== Homo sapiens TM7SF3, Transmembrane 7 superfamily member 3 ==

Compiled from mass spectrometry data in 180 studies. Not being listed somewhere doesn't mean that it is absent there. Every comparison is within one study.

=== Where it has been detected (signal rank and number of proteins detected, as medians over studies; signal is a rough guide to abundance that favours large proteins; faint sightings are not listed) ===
• HEK293 Flp-In cells; no. 1100 of 8400 (1 study)
• bronchoalveolar lavage fluid; no. 900 of 4600 (1 study)
• melanoma cells; no. 1500 of 7400 (1 study)
• retinal pigment epithelium; no. 1500 of 7100 (1 study)
• Flp-In 293 cells; no. 1800 of 7700 (1 study)
• urine; no. 1000 of 2100 (4 studies, 500 to 1500)
• limbal epithelial stem cells; no. 1500 of 4100 (1 study)
• K029A cells; no. 1900 of 6600 (1 study)
• IMR-90 cells; no. 2500 of 7500 (1 study)
• kidney endothelial cells; no. 2800 of 8500 (1 study)
• valve interstitial cells; no. 2700 of 7600 (1 study)
• lung endothelial cells; no. 2900 of 8500 (1 study)
• aortic endothelial cells; no. 3000 of 8600 (1 study)
• iPSC-derived macrophages; no. 2800 of 7200 (2 studies, 2200 to 3500)
• skin tumor; no. 2700 of 6500 (1 study)
• cardiac endothelial cells; no. 3100 of 8400 (1 study)
• iPSC-derived midbrain progenitor cells; no. 2800 of 6700 (1 study)
• EA.hy926 cells; no. 3100 of 7900 (2 studies, 1900 to 4300)
• patient-derived tumoroids; no. 2900 of 6600 (1 study)
• KM12C cells; no. 2900 of 6800 (1 study)
• brain endothelial cells; no. 3200 of 8500 (1 study)
• SW1463 cells; no. 3300 of 8600 (1 study)
• HEL cells; no. 2600 of 5500 (1 study)
• liver endothelial cells; no. 3300 of 8400 (1 study)
• AGS cells; no. 2700 of 5300 (3 studies, 2400 to 3500)
• HL-60 cells; no. 2800 of 5500 (2 studies, 2300 to 3400)
• blood outgrowth endothelial cells; no. 3500 of 8300 (1 study)
• AML cells; no. 2800 of 5400 (2 studies)
• microglia; no. 3300 of 7200 (1 study)
• blood neutrophils; no. 2500 of 4000 (6 studies, 1900 to 3500)
• coronary artery smooth muscle cells; no. 2500 of 4000 (1 study)
• diffuse intrinsic pontine glioma cells; no. 2600 of 4100 (1 study)
• T-ALL cells; no. 3500 of 7500 (1 study)
• keratinocytes; no. 2500 of 3800 (1 study)
• iPSC-derived dopaminergic neurons; no. 3800 of 8800 (1 study)
• SW620 cells; no. 3400 of 6800 (3 studies, 1600 to 4300)
• hepatic stellate cells; no. 3300 of 6400 (1 study)
• NB4 cells; no. 2600 of 3800 (1 study)
• leukemic stem/progenitor cells; no. 3700 of 7800 (1 study)
• iPSC-derived astrocytes; no. 3500 of 6900 (3 studies, 3100 to 4400)
• A549 cells; no. 3700 of 7500 (5 studies, 2500 to 6000)
• proximal tubular epithelial cells; no. 3500 of 6400 (1 study)
• Ewing sarcoma cells; no. 3800 of 7300 (1 study)
• neural stem cells; no. 4100 of 8400 (2 studies, 3000 to 5200)
• HAP1 cells; no. 4000 of 8100 (2 studies, 3000 to 5100)
• CD4+ CAR-T cells; no. 3300 of 5100 (1 study)
• TT cells; no. 4200 of 8100 (1 study)
• umbilical vein endothelial cells; no. 3800 of 6500 (1 study)
• MIA PaCa-2 cells; no. 4400 of 8600 (1 study)
• KM12SM cells; no. 3900 of 6700 (1 study)
• THP-1 macrophages; no. 3800 of 6300 (2 studies, 3000 to 4600)
• peripheral blood AML blasts; no. 3500 of 5500 (1 study)
• KURAMOCHI cells; no. 3400 of 5100 (1 study)
• SW480 cells; no. 4100 of 7400 (4 studies, 3700 to 5000)
• PL-21 cells; no. 3600 of 5700 (1 study)
• Jurkat cells; no. 4200 of 7700 (5 studies, 3000 to 5800)
• iPSC-derived retinal pigment epithelium; no. 4200 of 7600 (1 study)
• 1321N1 cells; no. 5100 of 11000 (1 study)
• A375 cells; no. 4400 of 8000 (4 studies, 3200 to 6000)
• T cells; no. 3500 of 5100 (1 study)
• SK-MEL-147 cells; no. 4400 of 8000 (1 study)
• SK-MEL-2 cells; no. 4500 of 8000 (1 study)
• AMO-1 cells; no. 3700 of 5300 (1 study)
• neural progenitor cells; no. 4400 of 7500 (2 studies, 4200 to 4500)
• N/TERT-1 keratinocytes; no. 4200 of 6900 (1 study)
• mobilized peripheral blood CD34+ cells; no. 4700 of 8300 (1 study)
• SK-MEL-28 cells; no. 5300 of 11000 (1 study)
• monocyte-derived macrophages; no. 4100 of 6300 (2 studies, 3900 to 4400)
• OCI-AML5 cells; no. 4000 of 5900 (1 study)
• fibroblasts; no. 4600 of 7600 (1 study)
• PC-3 cells; no. 4500 of 7600 (3 studies, 4400 to 5300)
• HPAC cells; no. 4100 of 6100 (1 study)
• WM239A cells; no. 4400 of 7200 (1 study)
• NCI-H660 cells; no. 5200 of 9500 (1 study)
• pancreatic cancer cells; no. 4200 of 6300 (1 study)
• NCI-H292 cells; no. 4200 of 6000 (1 study)
• dermal fibroblasts; no. 4700 of 7500 (2 studies, 4000 to 5400)
• NB1 cells; no. 5000 of 8300 (2 studies, 4200 to 5800)
• MV4-11 cells; no. 5000 of 8400 (2 studies, 3700 to 6300)
• cerebral organoids; no. 4900 of 7800 (1 study)
• THP-1 macrophages (Homo sapiens with Vaccinia virus); no. 4800 of 7200 (1 study)
• PSN1 cells; no. 5300 of 8900 (1 study)
• jejunal enteroids; no. 4700 of 6700 (1 study)
• MelJuSo cells; no. 4600 of 6700 (1 study)
• kidney tubular epithelial cells; no. 5500 of 9200 (1 study)
• SU.86.86 cells; no. 5100 of 7900 (1 study)
• TEX cells; no. 4700 of 6800 (1 study)
• OPM-2 cells; no. 5200 of 8100 (1 study)
• LS180 cells; no. 6100 of 11000 (1 study)
• BLM cells; no. 5100 of 7700 (1 study)
• D283 Med cells; no. 5700 of 9600 (1 study)
• HEK293 cells; no. 5000 of 7300 (4 studies, 3900 to 6900)
• HT-29 cells; no. 5700 of 9400 (2 studies, 5200 to 6200)
• LNCaP cells; no. 5100 of 7700 (2 studies, 4400 to 5900)
• lymphoma cell lines; no. 5600 of 9100 (1 study)
• EBC-1 cells; no. 4900 of 7100 (1 study)
• prostate cancer cells; no. 5800 of 9600 (1 study)
• CD4+ T cells; no. 5200 of 7700 (1 study)
• iPSC-derived cardiomyocytes; no. 6300 of 11000 (1 study)
• HT-1080 cells; no. 5500 of 8200 (1 study)
• T-REx-293 cells; no. 5800 of 8900 (1 study)
• trophectoderm-like cells; no. 5700 of 8600 (1 study)
• Huh7 cells; no. 6100 of 9800 (3 studies, 3400 to 6600)
• COR-L24 cells; no. 5700 of 8500 (1 study)
• LP-1 cells; no. 5600 of 8100 (1 study)
• foreskin fibroblasts; no. 6000 of 8800 (1 study)
• Merkel cell carcinoma xenograft tumor (Homo sapiens with Mus musculus); no. 6600 of 11000 (1 study)

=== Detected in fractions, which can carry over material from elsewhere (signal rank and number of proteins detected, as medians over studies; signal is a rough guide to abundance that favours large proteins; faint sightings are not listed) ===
• A549 cells, late endosomes (Homo sapiens with Influenza A virus); no. 250 of 7200 (1 study)
• OMM2.5 cells, extracellular vesicles; no. 160 of 1600 (1 study)
• ARPE-19 cells, late endosomes; no. 310 of 2400 (1 study)
• HEK293T cells, lysosomes; no. 360 of 2700 (1 study)
• urine, extracellular vesicles; no. 500 of 2200 (4 studies, 240 to 700)
• A549 cells, early endosomes (Homo sapiens with Influenza A virus); no. 1200 of 7400 (1 study)
• NB-EBC1 cells, plasma membrane; no. 1100 of 5000 (1 study)
• vascular smooth muscle cells, extracellular vesicles; no. 1100 of 3900 (1 study)
• metastatic melanoma tissue, extracellular vesicles; no. 1700 of 6000 (1 study)

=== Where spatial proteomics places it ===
• lysosome (UniProt gives cell membrane); U2OS cells, HEK293 cells, A549 cells
• Golgi apparatus, including endosome and lysosome (UniProt gives cell membrane); HCC827 cells, MCF7 cells, NCI-H322 cells

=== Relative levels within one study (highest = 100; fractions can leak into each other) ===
• biliary tract cancer cell lines 100, pleura cancer cell lines 67, kidney cancer cell lines 43, stomach cancer cell lines 42, down to thyroid cancer cells 14
• BT-549 cells 100, HCC70 cells 81, HCC1937 cells 68, LCC2 cells 62, down to HCC1954 cells 51
• HCC1419 cells 100, SUM149PT cells 80, T47D cells 75, BT-20 cells 68, down to HCC1143 cells 43
• SK-MEL-1 cells 100, SK-MEL-3 cells 94, G-361 cells 41, A375 cells 39, down to RPMI-7951 cells 23
• TALL-104 cells 100, COG-LL-355h cells 86, MOLT-4 cells 78, MOLT-13 cells 69, down to MN-60 cells 28
• TT cells 100, SU.86.86 cells 43, COR-L24 cells 40, KYSE-270 cells 4
• Jurkat cells 100, SK-N-AS cells 19, CAL-33 cells 16, HEK293T cells 11
• fractions of MDA-MB-231 cells: small extracellular vesicles 100, blebbisomes 62, motile vesicles 54, large extracellular vesicles 45

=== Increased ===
• bleomycin (60 ug/mL, 72 h) vs DMSO control [human A549 lung adenocarcinoma cells]: 2.3× (n=5)
• 3D culture vs 2D adherent culture, control shGFP cells [human A673 Ewing sarcoma cells]: 1.4× (n=3)
• cortical organoids (IDMA medium) vs undifferentiated iPSCs [10-week cortical organoids differentiated from human induced pluripotent stem cells vs human induced pluripotent stem cells (UCLiOO017-A-1 line)]: quantified only in IDMA organoid (n=3)
• Torin plus ATR inhibitor vs Torin alone [cultured human cells (FamC set)]: 1.4× (n=4)
• Torin plus ATR inhibitor vs Torin alone [cultured human cells (FamB set)]: 1.8× (n=4)
• conversion into adipocyte-like cells vs non-converted fibroblasts [normal human dermal fibroblasts cultured in vitro]: 2.1× (n=6)
• polychromatophilic stage vs late basophilic stage [FACS-sorted erythroid cells from in vitro differentiation of human CD34+ hematopoietic stem and progenitor cells]: 1.7× (n=4)
• gefitinib-resistant HCC827/GR vs parental HCC827 [human HCC827 lung adenocarcinoma cells]: 2.9× (n=3)
• ferric ammonium citrate vs vehicle [human HEK-293 cells]: 1.5× (n=3)
• MFN2 knockout vs wild type [human HEK293 cells]: 1.6× (n=5)
• chronic heat stress 39 °C for 4 days vs 37 °C, Hsp90β knockout [human HEK293T cells]: 1.5× (n=3)
• TSPAN3 overexpression vs CD63 overexpression [extracellular vesicles from human HEK-293T cells]: 2.5× (n=3)
• 14 days on 2D polystyrene vs day 0 [CD34-positive hematopoietic stem cells from mobilized peripheral blood of healthy donors, expanded in vitro]: 2× (n=4)
• 14 days on 3D PDMS scaffolds vs day 0 [CD34-positive hematopoietic stem cells from mobilized peripheral blood of healthy donors, expanded in vitro]: 1.9× (n=4)
• PRMT6 knockout vs none, both in JMJD5 knockout cells [human HepG2 cells]: 2.1× (n=3)
• Torin2 (24 h) vs DMSO [human HMC3 microglial cells]: 1.7× (n=3)
• day 4 vs day 0 of neuronal differentiation [H9 human embryonic stem cells differentiating into induced neurons by NGN2 induction]: 2.2× (n=2)
• day 6 vs day 0 of neuronal differentiation [H9 human embryonic stem cells differentiating into induced neurons by NGN2 induction]: 1.5× (n=2)
• day 17 of differentiation vs day 0 [human induced pluripotent stem cells differentiated into keratinocytes in culture]: 2.5× (n=5)
• day 13 of differentiation vs day 0 iPSCs [human Ff-I01 iPSCs differentiated into hepatocyte-like cells in 2D culture]: 1.9× (n=3)
• MYLIP knockdown vs non-targeting control [lysosomes isolated by Lyso-IP from human K562 CRISPRi cells (total lysosomal extract)]: 1.3× (n=3)
• imatinib-resistant ImR vs parental K562, both drug-free [human K562 chronic myeloid leukemia cells and their imatinib-resistant derivative ImR]: 1.6× (n=4)
• MALAT1 knockdown vs negative control [human LM3 hepatocellular carcinoma cells]: quantified only in MALAT1 knockdown (n=3)
• palbociclib (7 days) vs DMSO, in serum-containing medium [human MDA-MB-231 breast cancer cells]: 1.7× (n=2)
• palbociclib (7 days) vs DMSO, serum-free medium for the last 24 h [human MDA-MB-231 breast cancer cells]: 1.7× (n=3)
• doxycycline-induced CDS2 knockout vs DMSO vehicle [human MP41 uveal melanoma cells expressing Cas9 with a doxycycline-inducible CDS2 sgRNA]: 1.3× (n=3)
• 10 µM TBBPA vs DMSO (8 days) [in vitro differentiated human SGBS adipocytes]: 1.5× (n=4)
• 10 µM TBBPS vs DMSO (8 days) [in vitro differentiated human SGBS adipocytes]: 1.7× (n=4)
• differentiation for 10 days vs undifferentiated, wild type [human SH-SY5Y neuroblastoma cells]: 2.7× (n=3)
• SW620 vs SW480 cells [human SW620 colorectal adenocarcinoma cells vs human SW480 colorectal adenocarcinoma cells]: 1.6× (n=3)
• Nutlin-3a (24 h) vs DMSO, in parental cells [human U2OS osteosarcoma cells]: 3× (n=10)
• Nutlin-3a (24 h) vs DMSO, in RFX7 knock-out cells [human U2OS osteosarcoma cells]: 2.4× (n=10)

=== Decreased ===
• gemcitabine (20 nM, 24 h) vs untreated [human A375 melanoma cells]: 1.6× (n=3)
• gefitinib (48 h) vs untreated, both with control siRNA [human A431 epidermoid carcinoma cells]: 1.4× (n=3)
• TGS1 knockdown vs control shRNA [human acute myeloid leukaemia cells]: 1.8× (n=3)
• LPS (24 h) vs untreated [differentiated polarized monolayers of human ARPE-19 cells]: 1.5× (n=3)
• SARS-CoV-2 infection vs mock [primary human brain astrocytes cultured from healthy cortical tissue]: 1.6× (n=3)
• HIV-1 and SARS-CoV-2 co-infection vs mock [primary human brain astrocytes cultured from healthy cortical tissue]: 1.5× (n=3)
• SARS-CoV-2 infection (24 h) vs mock [human Calu-3 cells]: 1.5× (n=3)
• embryoid body differentiation vs undifferentiated stem cells [embryoid bodies differentiated from human HS980 embryonic stem cells vs human HS980 embryonic stem cells]: 1.3× (n=3)
• TSPAN2 overexpression vs CD63 overexpression [extracellular vesicles from human HEK-293T cells]: quantified only in CD63 (n=3)
• narciclasine (24 h) vs DMSO [human HMC3 microglial cells]: 2.3× (n=3)
• Ngn2-induced neurons (18 days) vs hiPSCs [human hiPSC-derived Ngn2-induced neurons vs human hiPSCs]: 3.2× (n=2)
• iPSC 201B7 vs parental dermal fibroblasts [human induced pluripotent stem cells 201B7 vs human dermal fibroblasts HDF1388 in culture]: 2.6× (n=3)
• day 7 of neuronal differentiation vs undifferentiated iPSCs [human KOLF2.1J iPSCs differentiated into neurons in culture]: 6.6× (n=5)
• day 10 of neuronal differentiation vs undifferentiated iPSCs [human KOLF2.1J iPSCs differentiated into neurons in culture]: quantified only in day 0 (n=5)
• day 14 of neuronal differentiation vs undifferentiated iPSCs [human KOLF2.1J iPSCs differentiated into neurons in culture]: quantified only in day 0 (n=5)
• day 21 of neuronal differentiation vs undifferentiated iPSCs [human KOLF2.1J iPSCs differentiated into neurons in culture]: quantified only in day 0 (n=5)
• day 4 of differentiation vs day 0 iPSCs [human Ff-I01 iPSCs differentiated into hepatocyte-like cells in 2D culture]: 3.4× (n=2)
• chronic BRAF-inhibitor resistant vs parental, both DMSO-treated [human K029A melanoma cells]: 1.9× (n=3)
• 12 h after enzymatic dissociation vs undissociated monolayer [human induced pluripotent stem cell-derived retinal pigment epithelium monolayers]: 1.5× (n=3)
• 48 h after enzymatic dissociation vs undissociated monolayer [human induced pluripotent stem cell-derived retinal pigment epithelium monolayers]: 2.1× (n=3)
• MPP8 knockout vs non-targeting control [human SK-N-BE2 neuroblastoma cells expressing Cas9]: quantified only in NTC control (n=3)
• temozolomide for 6 days vs untreated [human U251 glioblastoma cells under continuous temozolomide treatment]: 2.2× (n=5)
• TBXT-inhibiting DARPin D4 vs control DARPin E3_5, both with non-targeting sgRNA [human UM-Chor1 chordoma cells expressing Cas9]: 1.7× (n=3)

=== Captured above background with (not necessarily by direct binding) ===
• TMEM192-3xHA vs TMEM192-2xFLAG IP, in parental cells [lysosome immunoprecipitations from human 293T cells expressing tagged TMEM192]: quantified only in PAR HA LysoIP (n=4)
• TMEM192-3xHA vs TMEM192-2xFLAG IP, in TECPR2 mutant cells [lysosome immunoprecipitations from human 293T cells expressing tagged TMEM192]: quantified only in MUT HA LysoIP (n=4)
• wild-type envelope pull-down vs control pull-down [anti-FLAG pull-downs from human Huh7 cells expressing FLAG-tagged dengue virus envelope protein]: quantified only in Huh7 WT E (n=3)
• E273T envelope pull-down vs control pull-down [anti-FLAG pull-downs from human Huh7 cells expressing FLAG-tagged dengue virus envelope protein]: quantified only in Huh7 E273T (n=3)
• Cav-1 pull-down vs IgG isotype control pull-down [anti-Cav-1 pull-downs from human XG-21 myeloma cells vs anti-IgG isotype control pull-downs from human XG-21 myeloma cells]: quantified only in Cav-1 IP (n=5)

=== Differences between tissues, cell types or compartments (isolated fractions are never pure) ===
• late vs early endosomes, infected without amphotericin B [Homo sapiens A549 cells]: 8.2× higher (n=3)
• immortalized HCMEC/D3 cells vs primary HBMVEC [Homo sapiens]: 2.5× lower (n=3)
• MoVes vs small EVs [extracellular vesicles from human MDA-MB-231 breast cancer cells]: 1.7× lower (n=3)

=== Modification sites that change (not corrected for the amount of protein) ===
• K553 ubiquitylation (GlyGly on lysine) (Q9NS93): atrial fibrillation vs sinus rhythm [left atrial appendage tissue of patients undergoing cardiac valve surgery]: 2.6× higher (n=3)
• K558 ubiquitylation (GlyGly on lysine) (Q9NS93): atrial fibrillation vs sinus rhythm [left atrial appendage tissue of patients undergoing cardiac valve surgery]: 1.7× higher (n=3)
• T566 phosphorylation (Q9NS93): 10% serum (10 min) vs untreated [human cardiac myocytes (HCM) in culture]: 3× lower (n=4)